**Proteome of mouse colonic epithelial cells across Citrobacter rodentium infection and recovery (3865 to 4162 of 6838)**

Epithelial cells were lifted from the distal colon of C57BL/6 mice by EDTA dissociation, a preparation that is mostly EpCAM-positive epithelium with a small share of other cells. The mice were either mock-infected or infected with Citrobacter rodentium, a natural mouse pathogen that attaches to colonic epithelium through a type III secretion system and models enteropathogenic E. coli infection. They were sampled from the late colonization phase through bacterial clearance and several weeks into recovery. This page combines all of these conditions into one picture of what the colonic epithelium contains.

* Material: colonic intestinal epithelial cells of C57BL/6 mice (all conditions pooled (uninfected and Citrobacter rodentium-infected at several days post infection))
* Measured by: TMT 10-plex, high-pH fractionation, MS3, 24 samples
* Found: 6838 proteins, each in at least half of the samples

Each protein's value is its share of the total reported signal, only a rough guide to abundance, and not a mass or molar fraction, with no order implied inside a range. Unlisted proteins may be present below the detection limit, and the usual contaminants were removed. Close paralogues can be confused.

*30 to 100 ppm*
Gene	Name
Abhd17b	Alpha/beta hydrolase domain-containing protein 17B
Acp3	Prostatic acid phosphatase
Actbl2	Beta-actin-like protein 2
Aim2	Interferon-inducible protein AIM2
Aldh1l2	Mitochondrial 10-formyltetrahydrofolate dehydrogenase
Amacr	Alpha-methylacyl-CoA racemase
Amt	Aminomethyltransferase, mitochondrial
Angel2	Protein angel homolog 2
Anks1a	Ankyrin repeat and SAM domain-containing protein 1A
Ap2s1	AP-2 complex subunit sigma
Apip	Methylthioribulose-1-phosphate dehydratase
Apoa2	Apolipoprotein A-II
Apobec3	DNA dC->dU-editing enzyme APOBEC-3
Arfrp1	ADP-ribosylation factor-related protein 1
Arid2	AT-rich interactive domain-containing protein 2
Arl8a	ADP-ribosylation factor-like protein 8A
Arsa	Arylsulfatase A
Atg16l1	Autophagy-related protein 16-1
Bckdha	2-oxoisovalerate dehydrogenase subunit alpha, mitochondrial
Bco2	Carotenoid-cleaving dioxygenase, mitochondrial
Bet1l	BET1-like protein
Bin1	Myc box-dependent-interacting protein 1
Bltp3b	Bridge-like lipid transfer protein family member 3B
Bola2	BolA-like protein 2
Borcs5	BLOC-1-related complex subunit 5
Brix1	Ribosome biogenesis protein BRX1 homolog
Cars2	Probable cysteine--tRNA ligase, mitochondrial
Ccdc86	Coiled-coil domain-containing protein 86
Ccdc9	Coiled-coil domain-containing protein 9
Ccz1	Vacuolar fusion protein CCZ1 homolog
Cdc23	Cell division cycle protein 23 homolog
Cdk7	Cyclin-dependent kinase 7
Cdx1	Homeobox protein CDX-1
Cers4	Ceramide synthase 4
Champ1	Chromosome alignment-maintaining phosphoprotein 1
Chchd7	Coiled-coil-helix-coiled-coil-helix domain-containing protein 7
Chmp6	Charged multivesicular body protein 6
Cirbp	Cold-inducible RNA-binding protein
Cln5	Bis(monoacylglycero)phosphate synthase CLN5
Clptm1l	Lipid scramblase CLPTM1L
Commd3	COMM domain-containing protein 3
Cops7a	COP9 signalosome complex subunit 7a
Cox16	Cytochrome c oxidase assembly protein COX16 homolog, mitochondrial
Cpeb2	Cytoplasmic polyadenylation element-binding protein 2
Cpsf4	Cleavage and polyadenylation specificity factor subunit 4
Cstf1	Cleavage stimulation factor subunit 1
Ctbs	Di-N-acetylchitobiase
Cwc27	Spliceosome-associated protein CWC27 homolog
Cyp2c40	Cytochrome P450 2C40
Dazap1	DAZ-associated protein 1
Dcaf8	DDB1- and CUL4-associated factor 8
Ddx24	ATP-dependent RNA helicase DDX24
Ddx54	ATP-dependent RNA helicase DDX54
Dennd10	DENN domain-containing protein 10
Dock8	Dedicator of cytokinesis protein 8
Dpp7	Dipeptidyl peptidase 2
Dus3l	tRNA-dihydrouridine(47) synthase [NAD(P)(+)]-like
Ears2	Nondiscriminating glutamyl-tRNA synthetase EARS2, mitochondrial
Edem2	ER degradation-enhancing alpha-mannosidase-like protein 2
Eif2b2	Translation initiation factor eIF2B subunit beta
Eif2b4	Translation initiation factor eIF2B subunit delta
Eif2b5	Translation initiation factor eIF2B subunit epsilon
Endog	Endonuclease G, mitochondrial
Enpp1	Ectonucleotide pyrophosphatase/phosphodiesterase family member 1
Entpd4	Ectonucleoside triphosphate diphosphohydrolase 4
Ephb4	Ephrin type-B receptor 4
Espn	Espin
Exoc6	Exocyst complex component 6
Exosc9	Exosome complex component RRP45
F2rl1	Proteinase-activated receptor 2
Fabp5	Fatty acid-binding protein 5
Fadd	FAS-associated death domain protein
Fads2	Acyl-CoA 6-desaturase
Fahd2a	Oxaloacetate tautomerase Fahd2a, mitochondrial
Fam110c	Protein FAM110C
Fchsd2	F-BAR and double SH3 domains protein 2
Flrt3	Leucine-rich repeat transmembrane protein FLRT3
Fnbp1	Formin-binding protein 1
Foxo3	Forkhead box protein O3
Foxp1	Forkhead box protein P1
Fxr2	RNA-binding protein FXR2
Fxyd3	FXYD domain-containing ion transport regulator 3
Gabpb1	GA-binding protein subunit beta-1
Gle1	mRNA export factor GLE1
Gnpda1	Glucosamine-6-phosphate deaminase 1
Gorasp1	Golgi reassembly-stacking protein 1
Gosr2	Golgi SNAP receptor complex member 2
Gpat3	Glycerol-3-phosphate acyltransferase 3
Gpt2	Alanine aminotransferase 2
Grb7	Growth factor receptor-bound protein 7
Grwd1	Glutamate-rich WD repeat-containing protein 1
Gstm3	Glutathione S-transferase Mu 3
Gstt2	Glutathione S-transferase theta-2
Gtf2b	Transcription initiation factor IIB
Gtpbp2	GTP-binding protein 2
Gxylt1	Glucoside xylosyltransferase 1
H2-Q7	H-2 class I histocompatibility antigen, Q7 alpha chain
Hacd2	Very-long-chain (3R)-3-hydroxyacyl-CoA dehydratase 2
Hdac3	Histone deacetylase 3
Hira	Protein HIRA
Hltf	Helicase-like transcription factor
Hs1bp3	HCLS1-binding protein 3
Hsbp1	Heat shock factor-binding protein 1
Hspa1l	Heat shock 70 kDa protein 1-like
Igkv12-41	Immunoglobulin kappa chain variable 12-41
Il13ra1	Interleukin-13 receptor subunit alpha-1
Ilkap	Integrin-linked kinase-associated serine/threonine phosphatase 2C
Inava	Innate immunity activator protein
Inpp1	Inositol polyphosphate 1-phosphatase
Ints11	Integrator complex subunit 11
Ints5	Integrator complex subunit 5
Ints9	Integrator complex subunit 9
Ipmk	Inositol polyphosphate multikinase
Ipo9	Importin-9
Irgq	Immunity-related GTPase family Q protein
Itch	E3 ubiquitin-protein ligase Itchy
Itih5	Inter-alpha-trypsin inhibitor heavy chain H5
Itpk1	Inositol-tetrakisphosphate 1-kinase
Jakmip1	Janus kinase and microtubule-interacting protein 1
Kalrn	Kalirin
Kcmf1	E3 ubiquitin-protein ligase KCMF1
Kdm5c	Lysine-specific demethylase 5C
Kpna3	Importin subunit alpha-4
Lancl2	LanC-like protein 2
Lmbrd1	Lysosomal cobalamin transport escort protein LMBD1
Lrch1	Leucine-rich repeat and calponin homology domain-containing protein 1
Lrrc75a	Leucine-rich repeat-containing protein 75A
Lrrc8e	Volume-regulated anion channel subunit LRRC8E
Lsm4	U6 snRNA-associated Sm-like protein LSm4
Map2k6	Dual specificity mitogen-activated protein kinase kinase 6
Mark3	MAP/microtubule affinity-regulating kinase 3
Mars2	Methionine--tRNA ligase, mitochondrial
Marveld2	MARVEL domain-containing protein 2
Max	Protein max
Mcrip1	Mapk-regulated corepressor-interacting protein 1
Mcts1	Malignant T-cell-amplified sequence 1
Me1	NADP-dependent malic enzyme
Med16	Mediator of RNA polymerase II transcription subunit 16
Med17	Mediator of RNA polymerase II transcription subunit 17
Mfsd4a	Major facilitator superfamily domain-containing protein 4A
Micos13	MICOS complex subunit MIC13
Mlph	Melanophilin
Mms19	MMS19 nucleotide excision repair protein homolog
Mocs3	Adenylyltransferase and sulfurtransferase MOCS3
Morf4l1	Mortality factor 4-like protein 1
Mrpl4	Large ribosomal subunit protein uL4m
Mrps14	Small ribosomal subunit protein uS14m
mt-Co3	Cytochrome c oxidase subunit 3
Mt1	Metallothionein-1
Mtch1	Mitochondrial carrier homolog 1
Mtfr1l	Mitochondrial fission regulator 1-like
Mtif3	Translation initiation factor IF-3, mitochondrial
Mtmr12	Myotubularin-related protein 12
Mtnd1	NADH-ubiquinone oxidoreductase chain 1
Myl9	Myosin regulatory light polypeptide 9
Naa25	N-alpha-acetyltransferase 25, NatB auxiliary subunit
Nadsyn1	Glutamine-dependent NAD(+) synthetase
Nbn	Nibrin
Ncaph	Condensin complex subunit 2
Ndufaf3	NADH dehydrogenase [ubiquinone] 1 alpha subcomplex assembly factor 3
Nedd8	Ubiquitin-like protein NEDD8
Nek7	Serine/threonine-protein kinase Nek7
Nek9	Serine/threonine-protein kinase Nek9
Ngef	Ephexin-1
Nmnat3	Nicotinamide/nicotinic acid mononucleotide adenylyltransferase 3
Nob1	RNA-binding protein NOB1
Nqo2	Ribosyldihydronicotinamide dehydrogenase [quinone]
Nrap	Nebulin-related-anchoring protein
Nt5c1a	Cytosolic 5'-nucleotidase 1A
Ogn	Mimecan
Osbpl3	Oxysterol-binding protein-related protein 3
Osbpl9	Oxysterol-binding protein-related protein 9
Oxld1	Oxidoreductase-like domain-containing protein 1
Paox	Peroxisomal N(1)-acetyl-spermine/spermidine oxidase
Parg	Poly(ADP-ribose) glycohydrolase
Parn	Poly(A)-specific ribonuclease PARN
Pde3a	cGMP-inhibited 3',5'-cyclic phosphodiesterase 3A
Pde5a	cGMP-specific 3',5'-cyclic phosphodiesterase
Pde9a	High affinity cGMP-specific 3',5'-cyclic phosphodiesterase 9A
Pdpk1	3-phosphoinositide-dependent protein kinase 1
Pex11g	Peroxisomal membrane protein 11C
Pex6	Peroxisomal ATPase PEX6
Pgs1	CDP-diacylglycerol--glycerol-3-phosphate 3-phosphatidyltransferase, mitochondrial
Phlpp2	PH domain leucine-rich repeat-containing protein phosphatase 2
Plbd2	Putative phospholipase B-like 2
Plekha2	Pleckstrin homology domain-containing family A member 2
Pmvk	Phosphomevalonate kinase
Polb	DNA polymerase beta
Ppfibp2	Liprin-beta-2
Ppp3ca	Protein phosphatase 3 catalytic subunit alpha
Pptc7	Protein phosphatase PTC7 homolog
Praf2	PRA1 family protein 2
Prag1	Inactive tyrosine-protein kinase PRAG1
Prorp	Mitochondrial ribonuclease P catalytic subunit
Prss30	Serine protease 30
Psmd10	26S proteasome non-ATPase regulatory subunit 10
Ptpn9	Tyrosine-protein phosphatase non-receptor type 9
Ptpra	Receptor-type tyrosine-protein phosphatase alpha
Pus10	tRNA pseudouridine synthase Pus10
Pxk	PX domain-containing protein kinase-like protein
Pym1	Partner of Y14 and mago
Q6PIU9	Uncharacterized protein FLJ45252 homolog
Q80WR5	UPF0688 protein C1orf174 homolog
Q9CWU4	UPF0690 protein C1orf52 homolog
Q9D937	Uncharacterized protein C11orf98 homolog
Rab11b	Ras-related protein Rab-11B
Rab19	Ras-related protein Rab-19
Rabl6	Rab-like protein 6
Rasa2	Ras GTPase-activating protein 2
Rbbp9	Serine hydrolase RBBP9
Rbck1	RanBP-type and C3HC4-type zinc finger-containing protein 1
Rbm4	RNA-binding protein 4
Rc3h1	Roquin-1
Rdx	Radixin
Rell1	RELT-like protein 1
Retreg1	Reticulophagy regulator 1
Rexo4	RNA exonuclease 4
Rfx1	MHC class II regulatory factor RFX1
Rint1	RAD50-interacting protein 1
Riox2	Ribosomal oxygenase 2
Rusf1	RUS family member 1
Rybp	RING1 and YY1-binding protein
S100a1	Protein S100-A1
Saal1	Protein SAAL1
Sap30bp	SAP30-binding protein
Scamp2	Secretory carrier-associated membrane protein 2
Sde2	Splicing regulator SDE2
Sdhaf4	Succinate dehydrogenase assembly factor 4, mitochondrial
Sema4a	Semaphorin-4A
Senp3	Sentrin-specific protease 3
Sephs2	Selenide, water dikinase 2
Serinc3	Serine incorporator 3
Sf3b4	Splicing factor 3B subunit 4
Sfrp1	Secreted frizzled-related protein 1
Sfxn2	Sideroflexin-2
Slc17a5	Sialin
Slc30a7	Zinc transporter 7
Slc35e1	Solute carrier family 35 member E1
Slc35f5	Solute carrier family 35 member F5
Slc37a1	Glucose-6-phosphate exchanger SLC37A1
Smad4	Mothers against decapentaplegic homolog 4
Snrpd1	Small nuclear ribonucleoprotein Sm D1
Snrpd3	Small nuclear ribonucleoprotein Sm D3
Snrpe	Small nuclear ribonucleoprotein E
Sp110	Sp110 nuclear body protein
Spag7	Sperm-associated antigen 7
Srp9	Signal recognition particle 9 kDa protein
Stk17b	Serine/threonine-protein kinase 17B
Stx16	Syntaxin-16
Tbc1d9b	TBC1 domain family member 9B
Thoc6	THO complex subunit 6 homolog
Thy1	Thy-1 membrane glycoprotein
Tmco1	Calcium load-activated calcium channel
Tmem168	Transmembrane protein 168
Tmem205	Transmembrane protein 205
Tmem209	Transmembrane protein 209
Tmem33	Transmembrane protein 33
Tmem63a	Mechanosensitive cation channel TMEM63A
Tns3	Tensin-3
Tpp1	Tripeptidyl-peptidase 1
Trafd1	TRAF-type zinc finger domain-containing protein 1
Trim24	Transcription intermediary factor 1-alpha
Trim26	Tripartite motif-containing protein 26
Trim32	E3 ubiquitin-protein ligase TRIM32
Tsc22d4	TSC22 domain family protein 4
Ttr	Transthyretin
Tuba1c	Tubulin alpha-1C chain
Tubg1	Tubulin gamma-1 chain
Uba5	Ubiquitin-like modifier-activating enzyme 5
Ubac2	Ubiquitin-associated domain-containing protein 2
Ubap1	Ubiquitin-associated protein 1
Ube2g2	Ubiquitin-conjugating enzyme E2 G2
Ublcp1	Ubiquitin-like domain-containing CTD phosphatase 1
Ubp1	Upstream-binding protein 1
Ubr2	E3 ubiquitin-protein ligase UBR2
Uckl1	Uridine-cytidine kinase-like 1
Ugt1a1	UDP-glucuronosyltransferase 1A1
Uhrf2	E3 ubiquitin-protein ligase UHRF2
Uqcc2	Ubiquinol-cytochrome c reductase complex assembly factor 2
Usp6nl	USP6 N-terminal-like protein
Usp8	Ubiquitin carboxyl-terminal hydrolase 8
Utp3	Something about silencing protein 10
Vamp7	Vesicle-associated membrane protein 7
Vps13b	Intermembrane lipid transfer protein VPS13B
Vps26b	Vacuolar protein sorting-associated protein 26B
Vps28	Vacuolar protein sorting-associated protein 28 homolog
Vps50	Syndetin
Washc1	WASH complex subunit 1
Wdr12	Ribosome biogenesis protein WDR12
Wdr13	WD repeat-containing protein 13
Wdr75	WD repeat-containing protein 75
Wfs1	Wolframin
Wiz	Protein Wiz
Wrnip1	ATPase WRNIP1
Zfpl1	Zinc finger protein-like 1
Znf148	Zinc finger protein 148
Znf207	BUB3-interacting and GLEBS motif-containing protein ZNF207
Znf687	Zinc finger protein 687